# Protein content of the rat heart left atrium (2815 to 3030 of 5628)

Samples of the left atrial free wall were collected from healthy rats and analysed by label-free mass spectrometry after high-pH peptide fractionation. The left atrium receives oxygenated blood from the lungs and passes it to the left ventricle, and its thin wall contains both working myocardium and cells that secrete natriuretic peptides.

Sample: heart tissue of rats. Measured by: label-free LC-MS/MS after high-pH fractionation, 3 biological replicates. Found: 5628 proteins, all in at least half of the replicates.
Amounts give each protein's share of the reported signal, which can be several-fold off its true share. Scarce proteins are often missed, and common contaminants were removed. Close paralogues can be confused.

rank	gene name	protein	amount (ppm)	found in
2815	Rab35	RAB35, member RAS oncogene family	18	3/3
2816	Mrps15	Small ribosomal subunit protein uS15m	18	3/3
2817	Wdr44	WD repeat domain 44	18	3/3
2818	Nptn	neuroplastin	18	3/3
2819	Tp53rk	TP53 regulating kinase	18	3/3
2820	Hdgfl3	Hepatoma-derived growth factor-related protein 3	18	3/3
2821	Srm	spermidine synthase-like	18	3/3
2822	Tomm20	Mitochondrial import receptor subunit TOM20 homolog	18	3/3
2823	H3-3b	Histone H3.3	18	2/3
2824	Abcf3	ATP-binding cassette, subfamily F (GCN20), member 3	18	3/3
2825	Nop56	NOP56 ribonucleoprotein	18	3/3
2826	Atg3	Ubiquitin-like-conjugating enzyme ATG3	18	3/3
2827	Eif2ak2	eukaryotic translation initiation factor 2-alpha kinase 2	18	3/3
2828	Hsd17b11	Estradiol 17-beta-dehydrogenase 11	18	3/3
2829	Arhgap17	Rho GTPase-activating protein 17	18	3/3
2830	Arl1	ADP-ribosylation factor-like 1	18	3/3
2831	Pef1	Peflin	18	3/3
2832	Hdac2	histone deacetylase 2	18	3/3
2833	Stat6	signal transducer and activator of transcription 6, interleukin-4 induced	18	3/3
2834	Pspc1	Paraspeckle component 1	18	3/3
2835	Itm2b	Integral membrane protein 2B	18	3/3
2836	Yars2	tyrosyl-tRNA synthetase 2 (mitochondrial)	18	3/3
2837	ENSRNOG00000045555	reactive oxygen species modulator 1	18	3/3
2838	Rtn1	reticulon 1	18	3/3
2839	Smap1	small ArfGAP 1	18	3/3
2840	Rabggtb	Rab geranylgeranyltransferase, beta subunit	18	3/3
2841	Ppp1cc	Serine/threonine-protein phosphatase PP1-gamma catalytic subunit	18	3/3
2842	Rbm8a	RNA-binding protein 8A	18	3/3
2843	Rab4a	Ras-related protein Rab-4A	18	3/3
2844	Trim30c	tripartite motif-containing 5	18	3/3
2845	Eef1e1	eukaryotic translation elongation factor 1 epsilon 1	18	3/3
2846	Myh14	myosin, heavy chain 14, non-muscle	18	2/3
2847	Abi1	abl-interactor 1	18	3/3
2848	Polr2a	polymerase (RNA) II (DNA directed) polypeptide A	18	3/3
2849	Cort	kinesin family member 1B	17	3/3
2850	Irf2bp2	interferon regulatory factor 2 binding protein 2	17	3/3
2851	Tbc1d23	TBC1 domain family, member 23	17	3/3
2852	Rap1b	RAP1B, member of RAS oncogene family	17	3/3
2853	Ripor1	Rho family-interacting cell polarization regulator 1	17	3/3
2854	Prkab2	protein kinase, AMP-activated, beta 2 non-catalytic subunit	17	3/3
2855	Kif13b	kinesin family member 13B	17	3/3
2856	Itsn2	intersectin 2	17	3/3
2857	C6	complement component 6	17	3/3
2858	Gga1	golgi associated, gamma adaptin ear containing, ARF binding protein 1	17	3/3
2859	Dock7	dedicator of cytokinesis 7	17	3/3
2860	Csk	Tyrosine-protein kinase CSK	17	3/3
2861	Gaa	glucosidase, alpha, acid	17	3/3
2862	Hs1bp3	HCLS1 binding protein 3	17	3/3
2863	Rela	v-rel avian reticuloendotheliosis viral oncogene homolog A	17	3/3
2864	Fam213a	family with sequence similarity 213, member A	17	3/3
2865	Rcn2	reticulocalbin 2, EF-hand calcium binding domain	17	3/3
2866	Ppil3	peptidylprolyl isomerase (cyclophilin)-like 3	17	3/3
2867	Susd2	sushi domain containing 2	17	3/3
2868	RGD1307235	similar to RIKEN cDNA 2310035C23	17	3/3
2869	Pald1	phosphatase domain containing, paladin 1	17	3/3
2870	Ifi47	interferon gamma inducible protein 47	17	3/3
2871	Mmrn1	multimerin 1	17	3/3
2872	Trappc10	trafficking protein particle complex 10	17	3/3
2873	Hdgfrp2	hepatoma-derived growth factor-related protein 2	17	3/3
2874	Maip1	m-AAA protease-interacting protein 1, mitochondrial	17	3/3
2875	Mrpl19	mitochondrial ribosomal protein L19	17	3/3
2876	Mrpl53	mitochondrial ribosomal protein L53	17	3/3
2877	CEFIP	Cardiac-enriched FHL2-interacting protein	17	3/3
2878	Micall1	MICAL-like protein 1	17	3/3
2879	Pofut2	protein O-fucosyltransferase 2	17	3/3
2880	Lamtor2	late endosomal/lysosomal adaptor, MAPK and MTOR activator 2	17	3/3
2881	Yap1	yes-associated protein 1	17	3/3
2882	RGD1309534	similar to RIKEN cDNA 4931406C07	17	3/3
2883	Emc2	ER membrane protein complex subunit 2	17	3/3
2884	Ubqln4	ubiquilin 4	17	3/3
2885	Ifit1bl	interferon-induced protein with tetratricopeptide repeats 1-like B	17	3/3
2886	Map4k5	mitogen-activated protein kinase kinase kinase kinase 5	17	3/3
2887	LOC683897	similar to Protein C6orf203	17	3/3
2888	Rabep2	rabaptin, RAB GTPase binding effector protein 2	17	3/3
2889	Rps6kb1	ribosomal protein S6 kinase, polypeptide 1	17	3/3
2890	Pkn2	protein kinase N2	17	3/3
2891	Cdipt	CDP-diacylglycerol--inositol 3-phosphatidyltransferase	17	3/3
2892	Prkacb	cAMP-dependent protein kinase catalytic subunit beta	17	3/3
2893	Sod3	Extracellular superoxide dismutase [Cu-Zn]	17	3/3
2894	Stam	signal transducing adaptor molecule (SH3 domain and ITAM motif) 1	17	3/3
2895	Pip4k2c	phosphatidylinositol-5-phosphate 4-kinase, type II, gamma	17	3/3
2896	Wars2	tryptophanyl tRNA synthetase 2 (mitochondrial)	17	3/3
2897	Nmral1	NmrA-like family domain containing 1	17	3/3
2898	Dynll2	Dynein light chain 2, cytoplasmic	17	3/3
2899	Lnpk	limb and neural patterns	17	3/3
2900	Gls2	glutaminase 2 (liver, mitochondrial)	17	3/3
2901	Adi1	Acireductone dioxygenase	17	3/3
2902	Srsf5	serine/arginine-rich splicing factor 5	17	3/3
2903	Nubp2	Cytosolic Fe-S cluster assembly factor NUBP2	17	3/3
2904	Tpd52	tumor protein D52	17	3/3
2905	Setd3	Actin-histidine N-methyltransferase	17	3/3
2906	Colgalt1	collagen beta(1-O)galactosyltransferase 1	17	3/3
2907	Pde12	phosphodiesterase 12	17	3/3
2908	Klhl22	kelch-like family member 22	17	3/3
2909	Wipf3	WAS/WASL interacting protein family, member 3	17	3/3
2910	Sec11a	SEC11 homolog A (S. cerevisiae)	17	3/3
2911	Ankrd28	ankyrin repeat domain 28	17	3/3
2912	Ap3m1	adaptor-related protein complex 3, mu 1 subunit	17	3/3
2913	Ddx21	Nucleolar RNA helicase 2	17	3/3
2914	Chmp2a	charged multivesicular body protein 2A	17	3/3
2915	Ehd3	EH domain-containing protein 3	17	3/3
2916	Nup54	Nuclear pore complex protein Nup54	17	3/3
2917	Kif13a	kinesin family member 13A	17	3/3
2918	Smpd4	sphingomyelin phosphodiesterase 4, neutral membrane	17	3/3
2919	Pcmtd1	protein-L-isoaspartate (D-aspartate) O-methyltransferase domain containing 1	17	3/3
2920	Camk1d	calcium/calmodulin-dependent protein kinase ID	17	3/3
2921	Vps4a	vacuolar protein sorting 4 homolog A (S. cerevisiae)	17	3/3
2922	Sh3bgrl3	SH3 domain binding glutamate-rich protein like 3	17	3/3
2923	Stau1	staufen double-stranded RNA binding protein 1	17	3/3
2924	Mtus1	Microtubule-associated tumor suppressor 1 homolog	17	3/3
2925	Clic2	Chloride intracellular channel protein 2	17	3/3
2926	Emilin1	elastin microfibril interfacer 1	16	3/3
2927	Faf2	FAS-associated factor 2	16	3/3
2928	Nasp	Nuclear autoantigenic sperm protein	16	3/3
2929	Glrx	Glutaredoxin-1	16	3/3
2930	RGD1563296	component of oligomeric golgi complex 5	16	3/3
2931	Ube4b	ubiquitination factor E4B	16	3/3
2932	Sil1	Nucleotide exchange factor SIL1	16	3/3
2933	Sf3a2	Splicing factor 3A subunit 2	16	3/3
2934	Fxn	frataxin	16	3/3
2935	Mrpl30	Large ribosomal subunit protein uL30m	16	3/3
2936	Hn1	hematological and neurological expressed 1	16	3/3
2937	Carm1	Histone-arginine methyltransferase CARM1	16	3/3
2938	Rnf31	ring finger protein 31	16	3/3
2939	Ggct	gamma-glutamyl cyclotransferase	16	3/3
2940	Camsap1	Calmodulin-regulated spectrin-associated protein 1	16	3/3
2941	Mrpl48	mitochondrial ribosomal protein L48	16	3/3
2942	Vwa1	von Willebrand factor A domain-containing protein 1	16	3/3
2943	Sec24a	SEC24 family member A	16	3/3
2944	Aars2	alanyl-tRNA synthetase 2, mitochondrial	16	3/3
2945	Chrac1	chromatin accessibility complex 1	16	3/3
2946	Slc25a10	Mitochondrial dicarboxylate carrier	16	3/3
2947	Vps25	vacuolar protein sorting 25 homolog (S. cerevisiae) (Vps25), mRNA	16	3/3
2948	Gpam	glycerol-3-phosphate acyltransferase, mitochondrial	16	3/3
2949	Szrd1	SUZ RNA-binding domain-containing	16	3/3
2950	Ube3c	ubiquitin protein ligase E3C	16	3/3
2951	Tcea1	transcription elongation factor A (SII) 1	16	3/3
2952	Atp6v1f	ATPase, H transporting, lysosomal V1 subunit F	16	3/3
2953	Usp13	ubiquitin specific peptidase 13	16	3/3
2954	Itm2c	Integral membrane protein 2C	16	3/3
2955	RGD1302996	hypothetical protein MGC:15854	16	3/3
2956	Lztfl1	leucine zipper transcription factor-like 1	16	3/3
2957	Itfg3	integrin alpha FG-GAP repeat containing 3	16	3/3
2958	Pex14	Peroxisomal membrane protein PEX14	16	3/3
2959	Exoc7	exocyst complex component 7	16	3/3
2960	Atpaf1	ATP synthase mitochondrial F1 complex assembly factor 1	16	3/3
2961	Gucy1b1	Guanylate cyclase soluble subunit beta-1	16	3/3
2962	Timm23	translocase of inner mitochondrial membrane 23 homolog (yeast)	16	3/3
2963	Gpat3	Glycerol-3-phosphate acyltransferase 3	16	2/3
2964	Lrrc57	Leucine-rich repeat-containing protein 57	16	3/3
2965	Rnf14	ring finger protein 14	16	3/3
2966	Lamtor4	late endosomal/lysosomal adaptor, MAPK and MTOR activator 4	16	3/3
2967	Snrnp40	small nuclear ribonucleoprotein 40 (U5)	16	3/3
2968	Col4a3bp	collagen, type IV, alpha 3 (Goodpasture antigen) binding protein	16	3/3
2969	Tamm41	Phosphatidate cytidylyltransferase, mitochondrial	16	3/3
2970	Rbx1	ring-box 1, E3 ubiquitin protein ligase	16	3/3
2971	Ufsp2	Ufm1-specific protease 2	16	3/3
2972	Cog1	component of oligomeric golgi complex 1	16	3/3
2973	Gmpr2	guanosine monophosphate reductase 2	16	3/3
2974	Ccs	copper chaperone for superoxide dismutase	16	3/3
2975	Efr3a	EFR3 homolog A (S. cerevisiae)	16	3/3
2976	Tspan8	tetraspanin 8	16	3/3
2977	Cog4	component of oligomeric golgi complex 4	16	3/3
2978	Mcfd2	multiple coagulation factor deficiency 2	16	3/3
2979	Dgkz	Diacylglycerol kinase zeta	16	3/3
2980	Myo18b	myosin XVIIIb	16	3/3
2981	Eif2b3	eukaryotic translation initiation factor 2B, subunit 3	16	3/3
2982	Ptprm	protein tyrosine phosphatase, receptor type, M	16	3/3
2983	Trappc11	trafficking protein particle complex 11	16	3/3
2984	Gosr2	golgi SNAP receptor complex member 2	16	3/3
2985	Rcc2	regulator of chromosome condensation 2	16	3/3
2986	Shmt1	serine hydroxymethyltransferase 1 (soluble)	16	3/3
2987	Atp2a1	ATPase, Ca++ transporting, cardiac muscle, fast twitch 1	16	3/3
2988	Gatc	Glutamyl-tRNA(Gln) amidotransferase subunit C, mitochondrial	16	3/3
2989	Htt	huntingtin	15	3/3
2990	Wasf2	WAS protein family, member 2	15	3/3
2991	Mcat	malonyl CoA:ACP acyltransferase (mitochondrial)	15	3/3
2992	Amph	amphiphysin	15	3/3
2993	Lonp2	Lon protease homolog 2, peroxisomal	15	3/3
2994	Rragc	Ras-related GTP binding C	15	3/3
2995	Mrpl16	Large ribosomal subunit protein uL16m	15	3/3
2996	Ube2h	ubiquitin-conjugating enzyme E2H	15	3/3
2997	F5	coagulation factor V (proaccelerin, labile factor)	15	3/3
2998	Ndufaf3	NADH dehydrogenase [ubiquinone] 1 alpha subcomplex assembly factor 3	15	3/3
2999	Rasa3	RAS p21 protein activator 3	15	3/3
3000	Vac14	Protein VAC14 homolog	15	3/3
3001	Lage3	L antigen family, member 3	15	3/3
3002	Ddc	dopa decarboxylase (aromatic L-amino acid decarboxylase)	15	3/3
3003	Pnkd	paroxysmal nonkinesigenic dyskinesia	15	3/3
3004	Nqo1	NAD(P)H dehydrogenase, quinone 1	15	3/3
3005	Eif2b4	Translation initiation factor eIF2B subunit delta	15	3/3
3006	Nudcd2	NudC domain containing 2	15	3/3
3007	Erlec1	endoplasmic reticulum lectin 1	15	3/3
3008	Bag1	BCL2-associated athanogene	15	3/3
3009	Tuba1c	tubulin alpha-1C chain-like	15	3/3
3010	Snx4	sorting nexin 4	15	3/3
3011	Srsf6	Serine/arginine-rich splicing factor 6	15	3/3
3012	Skiv2l2	superkiller viralicidic activity 2-like 2 (S. cerevisiae)	15	3/3
3013	Ensa	Alpha-endosulfine	15	3/3
3014	Sat2	spermidine/spermine N1-acetyltransferase family member 2	15	3/3
3015	Fam45a	family with sequence similarity 45, member A	15	3/3
3016	Eif4ebp1	eukaryotic translation initiation factor 4E binding protein 1	15	3/3
3017	Tatdn1	TatD DNase domain containing 1	15	3/3
3018	Nfkb2	nuclear factor of kappa light polypeptide gene enhancer in B-cells 2, p49/p100	15	3/3
3019	Dnajb12	DnaJ (Hsp40) homolog, subfamily B, member 12	15	3/3
3020	Stx8	syntaxin 8	15	3/3
3021	Pdlim7	PDZ and LIM domain 7	15	3/3
3022	Scn5a	sodium channel, voltage-gated, type V, alpha subunit	15	3/3
3023	Coa7	cytochrome c oxidase assembly factor 7	15	3/3
3024	Magoh	mago-nashi homolog, proliferation-associated (Drosophila)	15	3/3
3025	Tns3	tensin 3	15	3/3
3026	Tnpo3	transportin 3	15	3/3
3027	B3galtl	beta 1,3-galactosyltransferase-like	15	3/3
3028	Cux1	cut-like homeobox 1	15	3/3
3029	Emb	embigin	15	3/3
3030	Pycard	PYD and CARD domain containing	15	3/3